# Homo sapiens RAB37 (Ras-related protein Rab-37) [Q96AX2]

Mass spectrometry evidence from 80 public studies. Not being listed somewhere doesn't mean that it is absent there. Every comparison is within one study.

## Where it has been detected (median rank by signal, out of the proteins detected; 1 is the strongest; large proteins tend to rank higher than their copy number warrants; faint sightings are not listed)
temporal lobe [rank 83 of 3800 (1 study)]
ovary [rank 150 of 2300 (1 study)]
occipital cortex [rank 200 of 3800 (1 study)]
medulla oblongata [rank 190 of 2900 (1 study)]
placenta [rank 200 of 2500 (1 study)]
parietal cortex [rank 250 of 3700 (1 study)]
endometrium [rank 260 of 4000 (1 study)]
adrenal gland [rank 260 of 3600 (1 study)]
appendix [rank 320 of 2000 (1 study)]
skin mast cells [rank 440 of 2900 (1 study)]
adipose tissue mast cells [rank 450 of 3000 (1 study)]
seminal vesicle [rank 350 of 1800 (1 study)]
tonsil [rank 420 of 2200 (1 study)]
anus [rank 500 of 2600 (1 study)]
blood platelets [rank 570 of 2600 (4 studies, 520 to 900)]
skin-derived mast cells [rank 1100 of 4100 (1 study)]
brain [rank 1200 of 4300 (2 studies, 280 to 2100)]
leukemic stem/progenitor cells [rank 1700 of 7800 (1 study)]
platelets [rank 1100 of 3500 (5 studies, 600 to 1400)]
AML blasts [rank 1500 of 5800 (2 studies, 840 to 2200)]
cerebellum [rank 1300 of 3700 (4 studies, 240 to 1700)]
prefrontal cortex [rank 1900 of 8500 (1 study)]
SK-N-BE(2) cells [rank 2000 of 7600 (1 study)]
mobilized peripheral blood CD34+ cells [rank 2100 of 8300 (1 study)]
cerebellar cortex [rank 940 of 1500 (1 study)]
AML cells [rank 1800 of 5400 (2 studies, 1700 to 1900)]
blood neutrophils [rank 1700 of 3800 (7 studies, 1100 to 2600)]
neutrophils [rank 1700 of 4100 (2 studies, 1600 to 1900)]
HEL cells [rank 2100 of 5500 (1 study)]
Purkinje cells [rank 1700 of 3400 (1 study)]
peripheral blood mononuclear cells [rank 2500 of 6300 (3 studies, 1800 to 3000)]
vertebra bone marrow [rank 2400 of 5400 (1 study)]
vertebra [rank 2600 of 5700 (1 study)]
AMO-1 cells [rank 2500 of 5300 (1 study)]
temporal cortex [rank 2400 of 4800 (2 studies, 2300 to 2600)]
acute myeloid leukemia cells [rank 2400 of 4300 (1 study)]
peripheral blood leukemia cells [rank 2800 of 5600 (3 studies, 2000 to 3500)]
T cells [rank 2500 of 4400 (2 studies, 1800 to 3200)]
CD4+ CAR-T cells [rank 2700 of 5100 (1 study)]
frontal cortex [rank 2500 of 4100 (3 studies, 97 to 3800)]
CD34+ bone marrow cells [rank 2500 of 4100 (1 study)]
pelvis [rank 2900 of 5400 (1 study)]
U1 cells (Homo sapiens with Human immunodeficiency virus 1) [rank 3200 of 6400 (1 study)]
skull [rank 3000 of 5100 (1 study)]
NCI-H660 cells [rank 4300 of 9500 (1 study)]
CD8+ CAR-T cells [rank 3600 of 6400 (1 study)]
U937 cells [rank 3800 of 6800 (2 studies, 3300 to 4200)]
entorhinal cortex [rank 3200 of 4800 (1 study)]
peripheral blood AML blasts [rank 3400 of 5500 (1 study)]
T-ALL cells [rank 4000 of 7500 (1 study)]
perirhinal cortex [rank 3300 of 4900 (1 study)]
lung [rank 4000 of 6600 (2 studies, 380 to 7500)]
MV4-11 cells [rank 4200 of 7400 (3 studies, 3900 to 4500)]
Ramos cells [rank 4000 of 6700 (2 studies, 3500 to 4600)]
hippocampus [rank 3700 of 5300 (1 study)]
Jurkat cells [rank 5000 of 8300 (2 studies, 3600 to 6300)]
KBM-7 cells [rank 4800 of 7500 (1 study)]
white matter [rank 4700 of 6900 (1 study)]
CD34+ hematopoietic stem/progenitor cells [rank 4800 of 7000 (1 study)]
iPSC-derived dopaminergic neurons [rank 5500 of 8800 (1 study)]

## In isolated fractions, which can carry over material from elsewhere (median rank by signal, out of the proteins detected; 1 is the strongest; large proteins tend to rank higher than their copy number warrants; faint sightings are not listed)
bronchial epithelial cells, mucus [rank 910 of 4000 (1 study)]
nasal epithelial cells, mucus [rank 910 of 4000 (1 study)]
AMO-1 cells, cell surface [rank 950 of 3400 (1 study)]

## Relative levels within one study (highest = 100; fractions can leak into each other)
MOLT-13 cells 100, PEER cells 80, MOLT-14 cells 71, ALL-SIL cells 70, down to NALM-6 cells 4
MOLM-16 cells 100, NOMO-1 cells 44

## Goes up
14 days on 2D polystyrene vs day 0 [CD34-positive hematopoietic stem cells from mobilized peripheral blood of healthy donors, expanded in vitro]: 2-fold (n=4)
14 days on 3D PDMS scaffolds vs day 0 [CD34-positive hematopoietic stem cells from mobilized peripheral blood of healthy donors, expanded in vitro]: 1.8-fold (n=4)
sodium butyrate (0.5 mM, 5 days) vs undifferentiated [human HL-60 clone 15 cells]: 1.8-fold (n=4)
sodium butyrate plus IL-5 (5 days) vs undifferentiated [human HL-60 clone 15 cells]: 1.8-fold (n=4)
MERS-CoV infection (24 h) vs mock [human Huh7 hepatoma cells]: 1.3-fold (n=3)
100 nM crenolanib vs DMSO control [extracellular vesicles secreted by human MOLM-14 acute myeloid leukemia cells]: 1.5-fold (n=3)
10 nM crenolanib plus 50 nM HPI-1 vs DMSO control [extracellular vesicles secreted by human MOLM-14 acute myeloid leukemia cells]: 1.6-fold (n=3)
EZH2 inhibitor vs DMSO [human OCI-Ly18 diffuse large B cell lymphoma cells]: 1.7-fold (n=4)
DOT1L inhibitor plus EZH2 inhibitor vs DMSO [human OCI-Ly18 diffuse large B cell lymphoma cells]: 2.9-fold (n=4)
CTCF degradation by IAA (24 h) vs untreated [human SEM B-cell acute lymphoblastic leukemia cells carrying an auxin-inducible degron on CTCF]: 1.4-fold (n=3)
CTCF degradation by IAA (48 h) vs untreated [human SEM B-cell acute lymphoblastic leukemia cells carrying an auxin-inducible degron on CTCF]: 1.9-fold (n=3)
DON vs untreated [human U937 promonocytic cells]: 1.4-fold (n=3)
reconditioning with whole blood vs decellularized [tissue-engineered human veins]: 1.9-fold (n=15)

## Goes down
TGS1 knockdown vs control shRNA [human acute myeloid leukaemia cells]: 2-fold (n=3)
activation for 18 h vs unstimulated [human Jurkat T cells]: 1.8-fold (n=3)
large cell neuroendocrine carcinoma vs adenocarcinoma [early-stage non-small cell lung cancer tumours]: 1.4-fold (n=10)
IFN-γ (24 h) vs no IFN-γ, both with PTP4A1 siRNA [human NCI-H1944 lung adenocarcinoma cells]: 1.4-fold (n=3)
IFN-γ (48 h) vs no IFN-γ, both with PTP4A1 siRNA [human NCI-H1944 lung adenocarcinoma cells]: 1.4-fold (n=3)
JNJ-64619178 plus indisulam (96 h) vs DMSO [human PSN1 pancreatic cancer cells]: 1.8-fold (n=8)

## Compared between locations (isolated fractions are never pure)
membrane/organelle fraction vs cytosol, resting cells [Homo sapiens CD4+ T cells]: 3.1-fold higher (n=3)

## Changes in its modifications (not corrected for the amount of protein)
S19 phosphorylation (Q96AX2): SCF (8 min) vs untreated [human skin-derived mast cells cultured from skin]: 2.2-fold higher (n=3)
S19 phosphorylation (Q96AX2): SCF (30 min) vs untreated [human skin-derived mast cells cultured from skin]: 3.8-fold higher (n=3)
S19 phosphorylation (Q96AX2): SCF (8 min) vs untreated [human skin-derived mast cells cultured from foreskin tissue]: 2.2-fold higher (n=3)
S19 phosphorylation (Q96AX2): SCF (30 min) vs untreated [human skin-derived mast cells cultured from foreskin tissue]: 3.8-fold higher (n=3)
S23 phosphorylation (Q96AX2): SCF (8 min) vs untreated [human skin-derived mast cells cultured from skin]: 5.2-fold higher (n=3)
S23 phosphorylation (Q96AX2): SCF (30 min) vs untreated [human skin-derived mast cells cultured from skin]: 11-fold higher (n=3)
S23 phosphorylation (Q96AX2): SCF (8 min) vs untreated [human skin-derived mast cells cultured from foreskin tissue]: 5.2-fold higher (n=3)
S23 phosphorylation (Q96AX2): SCF (30 min) vs untreated [human skin-derived mast cells cultured from foreskin tissue]: 11-fold higher (n=3)
Y131 phosphotyrosine (Q96AX2): CRP-XL (10 µg/ml, 5 min) vs resting [washed blood platelets from healthy adult volunteers]: 2.5-fold lower (n=5)